Neurospora crassa NCU07020, Vacuolar protein sorting-associated protein vps17

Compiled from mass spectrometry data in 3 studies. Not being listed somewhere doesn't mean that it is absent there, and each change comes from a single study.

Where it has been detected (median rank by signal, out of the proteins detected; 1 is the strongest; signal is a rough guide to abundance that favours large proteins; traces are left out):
- conidia  no. 680 of 3600 (1 study)
- mycelium  no. 740 of 3600 (1 study)
- cultured cells  no. 1300 of 3200 (2 studies)